**Protein SNA2 (SNA2), Saccharomyces cerevisiae**

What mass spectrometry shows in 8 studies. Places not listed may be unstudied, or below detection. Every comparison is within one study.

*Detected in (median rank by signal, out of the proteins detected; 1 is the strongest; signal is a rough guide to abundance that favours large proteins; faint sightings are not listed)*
cultured cells: #2200 of 4100 (4 studies, 1100 to 2300)

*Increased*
Saccharomyces cerevisiae cells grown in synthetic complete glucose medium; ups1Δ vs wild type: 1.6-fold (n=4)
diploid SK1 budding yeast cells; 5 h vs 0 h in sporulation medium: 2.1-fold (n=3)
diploid SK1 budding yeast cells; 10 h vs 0 h in sporulation medium: 2-fold (n=3)
Saccharomyces cerevisiae BY4741 rrp6 deletion cells vs Saccharomyces cerevisiae BY4741 wild-type cells; rrp6 deletion vs wild type, both naive: 1.6-fold (n=4)

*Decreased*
clarified lysate of Saccharomyces cerevisiae BY4742 cells from log-phase culture; desiccated and rehydrated soluble fraction vs total lysate: 5.1-fold (n=3)

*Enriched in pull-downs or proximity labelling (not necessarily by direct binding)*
anti-FLAG pull-downs from lysed mitochondria of Saccharomyces cerevisiae; Phb2-FLAG pull-down vs untagged wild-type control, LDS elution: quantified only in Phb2-FLAG (n=3)